## CCL8 (C-C motif chemokine 8) in Homo sapiens

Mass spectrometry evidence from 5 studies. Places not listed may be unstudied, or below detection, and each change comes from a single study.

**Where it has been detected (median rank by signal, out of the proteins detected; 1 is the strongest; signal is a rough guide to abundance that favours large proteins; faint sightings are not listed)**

- NT2-D1 cells	no. 2100 of 4800 (1 study)

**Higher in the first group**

- L37AY40A mutant anastellin (30 µM, 24 h) vs untreated [conditioned basal media from primary human coronary artery smooth muscle cells]: quantified only in mutant anastellin (n=3)
- LPS (6 h) vs unstimulated [human iPSC-derived macrophages (KOLF2 line) differentiated in culture]: 37x (n=3)
- LPS (24 h) vs unstimulated [human iPSC-derived macrophages (KOLF2 line) differentiated in culture]: 7.9x (n=3)
- M1 polarization (LPS + IFN-gamma) vs M2 polarization (IL-4 + IL-13) [in vitro polarized macrophages derived from blood monocytes of healthy donors]: quantified only in M1 macrophages (n=3)
- M1 polarization (LPS + IFN-γ, 24 h) vs resting M0, wild-type cells [secretome (serum-free conditioned medium) of PMA-differentiated human THP-1 macrophages]: quantified only in WT M1 (n=3)
- M1 polarization (LPS + IFN-γ, 24 h) vs resting M0, serglycin knockout cells [secretome (serum-free conditioned medium) of PMA-differentiated human THP-1 macrophages]: quantified only in KO M1 (n=3)